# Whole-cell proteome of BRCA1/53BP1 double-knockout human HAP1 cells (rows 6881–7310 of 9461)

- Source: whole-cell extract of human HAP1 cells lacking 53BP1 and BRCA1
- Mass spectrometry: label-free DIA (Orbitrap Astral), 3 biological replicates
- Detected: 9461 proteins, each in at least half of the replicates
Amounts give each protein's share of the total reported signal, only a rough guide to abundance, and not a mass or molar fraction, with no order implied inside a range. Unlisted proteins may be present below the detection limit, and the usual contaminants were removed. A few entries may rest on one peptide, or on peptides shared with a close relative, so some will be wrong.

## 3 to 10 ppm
gene	protein_id	name
ABHD4	Q8TB40	(Lyso)-N-acylphosphatidylethanolamine lipase
ARHGEF26	Q96DR7	Rho guanine nucleotide exchange factor 26
C1orf198	Q9H425	Uncharacterized protein C1orf198
CABLES2	Q9BTV7	CDK5 and ABL1 enzyme substrate 2
CD58	P19256	Lymphocyte function-associated antigen 3
CLUAP1	Q96AJ1	Clusterin-associated protein 1
DBF4	Q9UBU7	Protein DBF4 homolog A
DBNDD1	Q9H9R9	Dysbindin domain-containing protein 1
EEF1AKMT2	Q5JPI9	EEF1A lysine methyltransferase 2
EMILIN3	Q9NT22	EMILIN-3
ERICH5	Q6P6B1	Glutamate-rich protein 5
EVL	Q9UI08	Ena/VASP-like protein
FAM171B	Q6P995	Protein FAM171B
FHIT	P49789	Bis(5'-adenosyl)-triphosphatase
GCNT1	Q02742	Beta-1,3-galactosyl-O-glycosyl-glycoprotein beta-1,6-N-acetylglucosaminyltransferase
HSPA12B	Q96MM6	Heat shock 70 kDa protein 12B
KAT14	Q9H8E8	Cysteine-rich protein 2-binding protein
KIAA0319L	Q8IZA0	Dyslexia-associated protein KIAA0319-like protein
KIAA1586	Q9HCI6	E3 SUMO-protein ligase KIAA1586
LPCAT2	Q7L5N7	Lysophosphatidylcholine acyltransferase 2
MKNK2	Q9HBH9	MAP kinase-interacting serine/threonine-protein kinase 2
MT-ND1	P03886	NADH-ubiquinone oxidoreductase chain 1
MTMR4	Q9NYA4	Phosphatidylinositol-3,5-bisphosphate 3-phosphatase MTMR4
NDUFA3	O95167	NADH dehydrogenase [ubiquinone] 1 alpha subcomplex subunit 3
NEURL4	Q96JN8	Neuralized-like protein 4
NIN	Q8N4C6	Ninein
PCBP4	P57723	Poly(rC)-binding protein 4
PLA2G15	Q8NCC3	Lysosomal phospholipase A and acyltransferase
PMM1	Q92871	Phosphomannomutase 1
PPP2R3A/PPP2R3B	Q06190	Serine/threonine-protein phosphatase 2A regulatory subunit B'' subunit alpha
PRAMEF19/PRAMEF18/PRAMEF22	Q5SWL8	PRAME family member 19
PXMP4	Q9Y6I8	Peroxisomal membrane protein 4
PXYLP1	Q8TE99	2-phosphoxylose phosphatase 1
RILPL2	Q969X0	RILP-like protein 2
SAMD4A	Q9UPU9	Protein Smaug homolog 1
SDHD	O14521	Succinate dehydrogenase [ubiquinone] cytochrome b small subunit, mitochondrial
SESN3	P58005	Sestrin-3
SLC39A9	Q9NUM3	Zinc transporter ZIP9
SLC6A6	P31641	Sodium- and chloride-dependent taurine transporter
TMEM147	Q9BVK8	BOS complex subunit TMEM147
TMEM167B	Q9NRX6	Protein kish-B
TMEM242	Q9NWH2	Transmembrane protein 242
TRAF5	O00463	TNF receptor-associated factor 5
TRDMT1	O14717	tRNA (cytosine(38)-C(5))-methyltransferase
TRIM38	O00635	E3 ubiquitin-protein ligase TRIM38
TUSC3	Q13454	Dolichyl-diphosphooligosaccharide--protein glycosyltransferase subunit TUSC3
USP40	Q9NVE5	Ubiquitin carboxyl-terminal hydrolase 40
YIPF2	Q9BWQ6	Protein YIPF2
YIPF3	Q9GZM5	Protein YIPF3
ZNF800	Q2TB10	Zinc finger protein 800

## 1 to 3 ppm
symbol	accession	description
ABCB1	P08183	ATP-dependent translocase ABCB1
ABCC5	O15440	ATP-binding cassette sub-family C member 5
ABCD4	O14678	Lysosomal cobalamin transporter ABCD4
ABHD18	Q0P651	Protein ABHD18
ABHD5	Q8WTS1	1-acylglycerol-3-phosphate O-acyltransferase ABHD5
ACP6	Q9NPH0	Lysophosphatidic acid phosphatase type 6
ADAM22	Q9P0K1	Disintegrin and metalloproteinase domain-containing protein 22
AFF1	P51825	AF4/FMR2 family member 1
AFG1L	Q8WV93	AFG1-like ATPase
AGFG2	O95081	Arf-GAP domain and FG repeat-containing protein 2
AGO1/AGO3	Q9UL18	Protein argonaute-1
ALAD	P13716	Delta-aminolevulinic acid dehydratase
ALKBH4	Q9NXW9	Alpha-ketoglutarate-dependent dioxygenase alkB homolog 4
ALS2	Q96Q42	Alsin
AMOTL2	Q9Y2J4	Angiomotin-like protein 2
ANKRD13D	Q6ZTN6	Ankyrin repeat domain-containing protein 13D
ANKRD16	Q6P6B7	Ankyrin repeat domain-containing protein 16
ANKRD26	Q9UPS8	Ankyrin repeat domain-containing protein 26
ANKRD27	Q96NW4	Ankyrin repeat domain-containing protein 27
ANKRD52	Q8NB46	Serine/threonine-protein phosphatase 6 regulatory ankyrin repeat subunit C
APBB2	Q92870	Amyloid beta precursor protein binding family B member 2
APH1A	Q96BI3	Gamma-secretase subunit APH-1A
ARF3	P61204	ADP-ribosylation factor 3
ARG1	P05089	Arginase-1
ARHGAP45	Q92619	Rho GTPase-activating protein 45
ARNT	P27540	Aryl hydrocarbon receptor nuclear translocator
ARRDC1	Q8N5I2	Arrestin domain-containing protein 1
ASH1L	Q9NR48	Histone-lysine N-methyltransferase ASH1L
ASTE1	Q2TB18	Single-strand DNA endonuclease ASTE1
ATP13A2	Q9NQ11	Polyamine-transporting ATPase 13A2
AUTS2	Q8WXX7	Autism susceptibility gene 2 protein
AXIN1	O15169	Axin-1
B3GNT2	Q9NY97	N-acetyllactosaminide beta-1,3-N-acetylglucosaminyltransferase 2
B4GALNT1	Q00973	Beta-1,4 N-acetylgalactosaminyltransferase 1
B4GALT5	O43286	Beta-1,4-galactosyltransferase 5
BAK1	Q16611	Bcl-2 homologous antagonist/killer
BBS2	Q9BXC9	BBSome complex member BBS2
BBS7	Q8IWZ6	BBSome complex member BBS7
BCAP29	Q9UHQ4	B-cell receptor-associated protein 29
BCKDHB	P21953	2-oxoisovalerate dehydrogenase subunit beta, mitochondrial
BICRA	Q9NZM4	BRD4-interacting chromatin-remodeling complex-associated protein
BIRC2/BIRC3	Q13490	Baculoviral IAP repeat-containing protein 2
BOD1	Q96IK1	Biorientation of chromosomes in cell division protein 1
BRWD1	Q9NSI6	Bromodomain and WD repeat-containing protein 1
C1GALT1	Q9NS00	Glycoprotein-N-acetylgalactosamine 3-beta-galactosyltransferase 1
C1QL1	O75973	C1q-related factor
C3orf33	Q6P1S2	Protein C3orf33
C6orf47	O95873	Uncharacterized protein C6orf47
C9orf40	Q8IXQ3	Uncharacterized protein C9orf40
CANT1	Q8WVQ1	Soluble calcium-activated nucleotidase 1
CAPN15	O75808	Calpain-15
CBX4	O00257	E3 SUMO-protein ligase CBX4
CCDC77	Q9BR77	Coiled-coil domain-containing protein 77
CCNE2	O96020	G1/S-specific cyclin-E2
CCNL1	Q9UK58	Cyclin-L1
CCNL2	Q96S94	Cyclin-L2
CD109	Q6YHK3	CD109 antigen
CDC25B	P30305	M-phase inducer phosphatase 2
CDC42EP2	O14613	Cdc42 effector protein 2
CDK10	Q15131	Cyclin-dependent kinase 10
CENPT	Q96BT3	Centromere protein T
CERS1	P27544	Ceramide synthase 1
CHIC2	Q9UKJ5	Cysteine-rich hydrophobic domain-containing protein 2
CHPF	Q8IZ52	Chondroitin sulfate synthase 2
CHPF2	Q9P2E5	Chondroitin sulfate glucuronyltransferase
CHSY1	Q86X52	Chondroitin sulfate synthase 1
CLCN6	P51797	H(+)/Cl(-) exchange transporter 6
CLEC16A	Q2KHT3	Protein CLEC16A
CLK2	P49760	Dual specificity protein kinase CLK2
CMTR2	Q8IYT2	Cap-specific mRNA (nucleoside-2'-O-)-methyltransferase 2
CNKSR3/CNK3/IPCEF1	Q6P9H4	Connector enhancer of kinase suppressor of ras 3
CNST	Q6PJW8	Consortin
CNTROB	Q8N137	Centrobin
COL1A1	P02452	Collagen alpha-1(I) chain
COLGALT2	Q8IYK4	Procollagen galactosyltransferase 2
COMMD10	Q9Y6G5	COMM domain-containing protein 10
COX7C	P15954	Cytochrome c oxidase subunit 7C, mitochondrial
CPTP	Q5TA50	Ceramide-1-phosphate transfer protein
CRCP	O75575	DNA-directed RNA polymerase III subunit RPC9
CRLF1	O75462	Cytokine receptor-like factor 1
CRTC3	Q6UUV7	CREB-regulated transcription coactivator 3
CYB5R4	Q7L1T6	Cytochrome b5 reductase 4
CYLD	Q9NQC7	Ubiquitin carboxyl-terminal hydrolase CYLD
DDHD1	Q8NEL9	Phospholipase DDHD1
DENND11	A4D1U4	DENN domain-containing protein 11
DENND4A	Q7Z401	C-myc promoter-binding protein
DENND5A	Q6IQ26	DENN domain-containing protein 5A
DHRSX	Q8N5I4	Polyprenol dehydrogenase
DMRTA2	Q96SC8	Doublesex- and mab-3-related transcription factor A2
DNAJC16	Q9Y2G8	DnaJ homolog subfamily C member 16
DNAL4	O96015	Dynein axonemal light chain 4
DNMT3B	Q9UBC3	DNA (cytosine-5)-methyltransferase 3B
DOLK	Q9UPQ8	Dolichol kinase
DONSON	Q9NYP3	Protein downstream neighbor of Son
DYNC2LI1	Q8TCX1	Cytoplasmic dynein 2 light intermediate chain 1
DYNLL2	Q96FJ2	Dynein light chain 2, cytoplasmic
E2F6	O75461	Transcription factor E2F6
EBAG9	O00559	Receptor-binding cancer antigen expressed on SiSo cells
EDEM2	Q9BV94	ER degradation-enhancing alpha-mannosidase-like protein 2
EEF1AKMT4/EEF1AKMT4-ECE2	P0DPD7	EEF1A lysine methyltransferase 4
EFNB3	Q15768	Ephrin-B3
ELP5	Q8TE02	Elongator complex protein 5
EOLA1/EOLA2	Q8TE69	Protein EOLA1
EPB41L4B	Q9H329	Band 4.1-like protein 4B
EPC2	Q52LR7	Enhancer of polycomb homolog 2
ERO1B	Q86YB8	ERO1-like protein beta
ESRP1	Q6NXG1	Epithelial splicing regulatory protein 1
ETV6	P41212	Transcription factor ETV6
EXPH5	Q8NEV8	Exophilin-5
FAM111A	Q96PZ2	Serine protease FAM111A
FAM169A	Q9Y6X4	Soluble lamin-associated protein of 75 kDa
FAM76A	Q8TAV0	Protein FAM76A
FAM98C	Q17RN3	Protein FAM98C
FANCG	O15287	Fanconi anemia group G protein
FASTK	Q14296	Fas-activated serine/threonine kinase
FASTKD3	Q14CZ7	FAST kinase domain-containing protein 3, mitochondrial
FBN2	P35556	Fibrillin-2
FBXL20	Q96IG2	F-box/LRR-repeat protein 20
FBXO11	Q86XK2	F-box only protein 11
FBXO17	Q96EF6	F-box only protein 17
FBXO4	Q9UKT5	F-box only protein 4
FBXO46	Q6PJ61	F-box only protein 46
FCHSD2	O94868	F-BAR and double SH3 domains protein 2
FHIP2A	Q5W0V3	FHF complex subunit HOOK interacting protein 2A
FKBPL	Q9UIM3	FK506-binding protein-like
FKRP	Q9H9S5	Ribitol 5-phosphate transferase FKRP
FOXM1	Q08050	Forkhead box protein M1
FOXO3B/ZNF286B	A0A2Z4LIS9	Forkhead box protein O3B
FRRS1	Q6ZNA5	Ferric-chelate reductase 1
GALNT4	Q8N4A0	Polypeptide N-acetylgalactosaminyltransferase 4
GALT	P07902	Galactose-1-phosphate uridylyltransferase
GGA3	Q9NZ52	ADP-ribosylation factor-binding protein GGA3
GGCX	P38435	Vitamin K-dependent gamma-carboxylase
GIGYF1	O75420	GRB10-interacting GYF protein 1
GLI2	P10070	Zinc finger protein GLI2
GNA12	Q03113	Guanine nucleotide-binding protein subunit alpha-12
GON4L	Q3T8J9	GON-4-like protein
GORASP1	Q9BQQ3	Golgi reassembly-stacking protein 1
GPAM	Q9HCL2	Glycerol-3-phosphate acyltransferase 1, mitochondrial
GPC6	Q9Y625	Glypican-6
GPN2	Q9H9Y4	GPN-loop GTPase 2
GPR180	Q86V85	Integral membrane protein GPR180
GPRC5C	Q9NQ84	G-protein coupled receptor family C group 5 member C
GTF3A	Q92664	Transcription factor IIIA
GTPBP8	Q8N3Z3	GTP-binding protein 8
HAAO	P46952	3-hydroxyanthranilate 3,4-dioxygenase
HACE1	Q8IYU2	E3 ubiquitin-protein ligase HACE1
HDAC4	P56524	Histone deacetylase 4
HDAC5	Q9UQL6	Histone deacetylase 5
HIGD1C/HIGD1A	A8MV81	HIG1 domain family member 1C
HLCS	P50747	Biotin--protein ligase
HOXC10	Q9NYD6	Homeobox protein Hox-C10
HUS1	O60921	Checkpoint protein HUS1
HVCN1	Q96D96	Voltage-gated hydrogen channel 1
IFT52	Q9Y366	Intraflagellar transport protein 52 homolog
IGSF8	Q969P0	Immunoglobulin superfamily member 8
INA	Q16352	Alpha-internexin
ING3	Q9NXR8	Inhibitor of growth protein 3
INO80D	Q53TQ3	INO80 complex subunit D
INPP5E	Q9NRR6	Phosphatidylinositol polyphosphate 5-phosphatase type IV
IRF2	P14316	Interferon regulatory factor 2
ITFG1	Q8TB96	T-cell immunomodulatory protein
ITGA9	Q13797	Integrin alpha-9
ITPKC	Q96DU7	Inositol-trisphosphate 3-kinase C
JADE3	Q92613	Protein Jade-3
JUNB/JUND/JUN	P17275	Transcription factor JunB
KAT5	Q92993	Histone acetyltransferase KAT5
KATNBL1	Q9H079	KATNB1-like protein 1
KBTBD2	Q8IY47	Kelch repeat and BTB domain-containing protein 2
KDM4C	Q9H3R0	Lysine-specific demethylase 4C
KDM4D	Q6B0I6	Lysine-specific demethylase 4D
KIAA1191	Q96A73	Putative monooxygenase p33MONOX
KXD1	Q9BQD3	KxDL motif-containing protein 1
LANCL3	Q6ZV70	LanC-like protein 3
LIPE	Q05469	Hormone-sensitive lipase
LMBR1	Q8WVP7	Limb region 1 protein homolog
LPCAT4	Q643R3	Lysophospholipid acyltransferase LPCAT4
LRRC8B	Q6P9F7	Volume-regulated anion channel subunit LRRC8B
LTO1	Q8WV07	Protein LTO1 homolog
MAF1	Q9H063	Repressor of RNA polymerase III transcription MAF1 homolog
MAGI3	Q5TCQ9	Membrane-associated guanylate kinase, WW and PDZ domain-containing protein 3
MAN2C1	Q9NTJ4	Alpha-mannosidase 2C1
MAPKAPK5	Q8IW41	MAP kinase-activated protein kinase 5
MAPRE3	Q9UPY8	Microtubule-associated protein RP/EB family member 3
MAST2	Q6P0Q8	Microtubule-associated serine/threonine-protein kinase 2
MCC	P23508	Colorectal mutant cancer protein
MCEE	Q96PE7	Methylmalonyl-CoA epimerase, mitochondrial
MCFD2	Q8NI22	Multiple coagulation factor deficiency protein 2
MED22	Q15528	Mediator of RNA polymerase II transcription subunit 22
MEX3B	Q6ZN04	RNA-binding protein MEX3B
MFSD5	Q6N075	Molybdate-anion transporter
MGAT4B	Q9UQ53	Alpha-1,3-mannosyl-glycoprotein 4-beta-N-acetylglucosaminyltransferase B
MICAL2	O94851	[F-actin]-monooxygenase MICAL2
MIEF2	Q96C03	Mitochondrial dynamics protein MID49
MLLT3	P42568	Protein AF-9
MREG	Q8N565	Melanoregulin
MSANTD2	Q6P1R3	Myb/SANT-like DNA-binding domain-containing protein 2
MSRB2	Q9Y3D2	Methionine-R-sulfoxide reductase B2, mitochondrial
MT-CO3	P00414	Cytochrome c oxidase subunit 3
MT-CYB	P00156	Cytochrome b
MTBP	Q96DY7	Mdm2-binding protein
MYRIP	Q8NFW9	Rab effector MyRIP
NBEAL2	Q6ZNJ1	Neurobeachin-like protein 2
NBR1	Q14596	Next to BRCA1 gene 1 protein
NEIL1	Q96FI4	Endonuclease 8-like 1
NEIL2	Q969S2	Endonuclease 8-like 2
NEK6	Q9HC98	Serine/threonine-protein kinase Nek6
NELL1	Q92832	Protein kinase C-binding protein NELL1
NETO2	Q8NC67	Neuropilin and tolloid-like protein 2
NFAT5	O94916	Nuclear factor of activated T-cells 5
NIPA1	Q7RTP0	Magnesium transporter NIPA1
NKAPD1	Q6ZUT1	Uncharacterized protein NKAPD1
NKX6-1	P78426	Homeobox protein Nkx-6.1
NMRAL1	Q9HBL8	NmrA-like family domain-containing protein 1
NOL4/NOL4L	O94818	Nucleolar protein 4
NOTCH1	P46531	Neurogenic locus notch homolog protein 1
NOTCH3	Q9UM47	Neurogenic locus notch homolog protein 3
NPHP3	Q7Z494	Nephrocystin-3
NTAN1	Q96AB6	Protein N-terminal asparagine amidohydrolase
NUMBL	Q9Y6R0	Numb-like protein
OCC1	Q8TAD7	Overexpressed in colon carcinoma 1 protein
OSBP2	Q969R2	Oxysterol-binding protein 2
OTULINL	Q9NUU6	Inactive ubiquitin thioesterase OTULINL
OTX1	P32242	Homeobox protein OTX1
PAFAH2	Q99487	Platelet-activating factor acetylhydrolase 2, cytoplasmic
PAK3	O75914	Serine/threonine-protein kinase PAK 3
PARD6G	Q9BYG4	Partitioning defective 6 homolog gamma
PAX6	P26367	Paired box protein Pax-6
PCGF1	Q9BSM1	Polycomb group RING finger protein 1
PEX26	Q7Z412	Peroxisome assembly protein 26
PHF1	O43189	PHD finger protein 1
PHF20L1	A8MW92	PHD finger protein 20-like protein 1
PHLDB1	Q86UU1	Pleckstrin homology-like domain family B member 1
PHLPP1	O60346	PH domain leucine-rich repeat-containing protein phosphatase 1
PHLPP2	Q6ZVD8	PH domain leucine-rich repeat-containing protein phosphatase 2
PI15	O43692	Peptidase inhibitor 15
PIGW	Q7Z7B1	Glucosaminyl-phosphatidylinositol-acyltransferase PIGW
PIPOX	Q9P0Z9	Peroxisomal sarcosine oxidase
PITPNC1	Q9UKF7	Cytoplasmic phosphatidylinositol transfer protein 1
PLEKHA1	Q9HB21	Pleckstrin homology domain-containing family A member 1
PLSCR3	Q9NRY6	Phospholipid scramblase 3
POLQ	O75417	DNA polymerase theta
POLR2J/POLR2J2/POLR2J3	P52435	DNA-directed RNA polymerase II subunit RPB11-a
POLR3H	Q9Y535	DNA-directed RNA polymerase III subunit RPC8
PPM1D	O15297	Protein phosphatase 1D
PPP1R35	Q8TAP8	Protein phosphatase 1 regulatory subunit 35
PPP1R37	O75864	Protein phosphatase 1 regulatory subunit 37
PPP2R3B	Q9Y5P8	Serine/threonine-protein phosphatase 2A regulatory subunit B'' subunit beta
PRSS12	P56730	Neurotrypsin
PTPN18	Q99952	Tyrosine-protein phosphatase non-receptor type 18
PTPRA	P18433	Receptor-type tyrosine-protein phosphatase alpha
PWWP2A	Q96N64	PWWP domain-containing protein 2A
PWWP3A	Q2TAK8	PWWP domain-containing DNA repair factor 3A
R3HCC1L	Q7Z5L2	Coiled-coil domain-containing protein R3HCC1L
RAB27B	O00194	Ras-related protein Rab-27B
RABAC1	Q9UI14	Prenylated Rab acceptor protein 1
RAPH1	Q70E73	Ras-associated and pleckstrin homology domains-containing protein 1
RASSF2/RASSF4	P50749	Ras association domain-containing protein 2
RBBP8	Q99708	DNA endonuclease RBBP8
RBCK1	Q9BYM8	RanBP-type and C3HC4-type zinc finger-containing protein 1
RBMS2	Q15434	RNA-binding motif, single-stranded-interacting protein 2
RFX3	P48380	Transcription factor RFX3
RFX7	Q2KHR2	DNA-binding protein RFX7
RGP1	Q92546	RAB6A-GEF complex partner protein 2
RHBDF2	Q6PJF5	Inactive rhomboid protein 2
RIN3	Q8TB24	Ras and Rab interactor 3
RNF123	Q5XPI4	E3 ubiquitin-protein ligase RNF123
RNF130	Q86XS8	E3 ubiquitin-protein ligase RNF130
RNF149	Q8NC42	E3 ubiquitin-protein ligase RNF149
RPGR	Q92834	X-linked retinitis pigmentosa GTPase regulator
RPGRIP1L	Q68CZ1	Protein fantom
S100A11	P31949	Protein S100-A11
SALL1	Q9NSC2	Sal-like protein 1
SAP30L	Q9HAJ7	Histone deacetylase complex subunit SAP30L
SEC22A	Q96IW7	Vesicle-trafficking protein SEC22a
SELENOW	P63302	Selenoprotein W
SENP5	Q96HI0	Sentrin-specific protease 5
SENP7	Q9BQF6	Sentrin-specific protease 7
SEPTIN4	O43236	Septin-4
SETD1B	Q9UPS6	Histone-lysine N-methyltransferase SETD1B
SFR1	Q86XK3	Swi5-dependent recombination DNA repair protein 1 homolog
SFXN2	Q96NB2	Sideroflexin-2
SGCE	O43556	Epsilon-sarcoglycan
SHB	Q15464	SH2 domain-containing adapter protein B
SHROOM3	Q8TF72	Protein Shroom3
SIRPA	P78324	Tyrosine-protein phosphatase non-receptor type substrate 1
SKIL	P12757	Ski-like protein
SLC12A4	Q9UP95	Solute carrier family 12 member 4
SLC25A44	Q96H78	Solute carrier family 25 member 44
SLC27A3	Q5K4L6	Long-chain fatty acid transport protein 3
SLC35E1	Q96K37	Solute carrier family 35 member E1
SLC38A7	Q9NVC3	Sodium-coupled neutral amino acid transporter 7
SLC43A1	O75387	Large neutral amino acids transporter small subunit 3
SLC8B1	Q6J4K2	Mitochondrial sodium/calcium exchanger protein
SMAD1	Q15797	Mothers against decapentaplegic homolog 1
SMIM13	P0DJ93	Small integral membrane protein 13
SMPD2	O60906	Sphingomyelin phosphodiesterase 2
SMTN	P53814	Smoothelin
SMURF2	Q9HAU4	E3 ubiquitin-protein ligase SMURF2
SMYD2	Q9NRG4	N-lysine methyltransferase SMYD2
SNAPC4	Q5SXM2	snRNA-activating protein complex subunit 4
SNAPC5	O75971	snRNA-activating protein complex subunit 5
SNX21	Q969T3	Sorting nexin-21
SOCS6	O14544	Suppressor of cytokine signaling 6
SPAG1	Q07617	Sperm-associated antigen 1
SPIRE1	Q08AE8	Protein spire homolog 1
SRD5A3	Q9H8P0	Polyprenal reductase
SREBF2	Q12772	Sterol regulatory element-binding protein 2
SRRD	Q9UH36	SRR1-like protein
SSBP4	Q9BWG4	Single-stranded DNA-binding protein 4
STEAP1	Q9UHE8	STEAP1 protein
STIM2	Q9P246	Stromal interaction molecule 2
STK11	Q15831	Serine/threonine-protein kinase STK11
STK33	Q9BYT3	Serine/threonine-protein kinase 33
STRIP2	Q9ULQ0	Striatin-interacting protein 2
STX1B	P61266	Syntaxin-1B
STYX	Q8WUJ0	Serine/threonine/tyrosine-interacting protein
SUSD5	O60279	Sushi domain-containing protein 5
TAF10	Q12962	Transcription initiation factor TFIID subunit 10
TAFAZZIN	Q16635	Tafazzin
TAX1BP1	Q86VP1	Tax1-binding protein 1
TBC1D12	O60347	TBC1 domain family member 12
TBC1D7	Q9P0N9	TBC1 domain family member 7
TCEA2	Q15560	Transcription elongation factor A protein 2
TENT4A	Q5XG87	Terminal nucleotidyltransferase 4A
TET2	Q6N021	Methylcytosine dioxygenase TET2
TGFBR1	P36897	TGF-beta receptor type-1
THSD7A	Q9UPZ6	Thrombospondin type-1 domain-containing protein 7A
TICRR	Q7Z2Z1	Treslin
TK2	O00142	Thymidine kinase 2, mitochondrial
TMEM101	Q96IK0	Transmembrane protein 101
TMEM181	Q9P2C4	Transmembrane protein 181
TMEM185A/TMEM185B	Q8NFB2	Transmembrane protein 185A
TMEM268	Q5VZI3	Transmembrane protein 268
TMEM35B	Q8NCS4	Transmembrane protein 35B
TNFAIP8L3	Q5GJ75	Tumor necrosis factor alpha-induced protein 8-like protein 3
TP53BP1	Q12888	TP53-binding protein 1
TPRN	Q4KMQ1	Taperin
TRAF3IP2	O43734	E3 ubiquitin ligase TRAF3IP2
TRAPPC10	P48553	Trafficking protein particle complex subunit 10
TROAP	Q12815	Tastin
TRPM7	Q96QT4	Transient receptor potential cation channel subfamily M member 7
TSPAN14	Q8NG11	Tetraspanin-14
TTYH2	Q9BSA4	Protein tweety homolog 2
TWNK	Q96RR1	Twinkle mtDNA helicase
UBE2F	Q969M7	NEDD8-conjugating enzyme UBE2F
UBE2L6	O14933	Ubiquitin/ISG15-conjugating enzyme E2 L6
UBE2Q2	Q8WVN8	Ubiquitin-conjugating enzyme E2 Q2
UBE3B	Q7Z3V4	Ubiquitin-protein ligase E3B
UBN1	Q9NPG3	Ubinuclein-1
UBOX5	O94941	RING finger protein 37
UCP1	P25874	Mitochondrial brown fat uncoupling protein 1
ULK1	O75385	Serine/threonine-protein kinase ULK1
USF1	P22415	Upstream stimulatory factor 1
USP30	Q70CQ3	Ubiquitin carboxyl-terminal hydrolase 30
USP38	Q8NB14	Ubiquitin carboxyl-terminal hydrolase 38
UVSSA	Q2YD98	UV-stimulated scaffold protein A
UXT	Q9UBK9	Protein UXT
VWA1	Q6PCB0	von Willebrand factor A domain-containing protein 1
XYLT2	Q9H1B5	Xylosyltransferase 2
YAE1	Q9NRH1	Protein YAE1 homolog
YIPF1	Q9Y548	Protein YIPF1
YY1AP1	Q9H869	YY1-associated protein 1
ZDBF2	Q9HCK1	DBF4-type zinc finger-containing protein 2
ZDHHC17	Q8IUH5	Palmitoyltransferase ZDHHC17
ZDHHC9	Q9Y397	Palmitoyltransferase ZDHHC9
ZER1	Q7Z7L7	Protein zer-1 homolog
ZFP1	Q6P2D0	Zinc finger protein 1 homolog
ZFTRAF1	P0DTL6	Zinc finger TRAF-type-containing protein 1
ZFX/ZFY	P17010	Zinc finger X-chromosomal protein
ZNF45/ZNF224/ZNF221/…	Q02386	Zinc finger protein 45
ZNF48	Q96MX3	Zinc finger protein 48
ZNF574	Q6ZN55	Zinc finger protein 574
ZNF580	Q9UK33	Zinc finger protein 580
ZNF589	Q86UQ0	Zinc finger protein 589
ZNF615	Q8N8J6	Zinc finger protein 615
ZNF629	Q9UEG4	Zinc finger protein 629
ZNF688	P0C7X2	Zinc finger protein 688
ZNF711	Q9Y462	Zinc finger protein 711
ZRSR2/ZRSR2P1	Q15696	U2 small nuclear ribonucleoprotein auxiliary factor 35 kDa subunit-related protein 2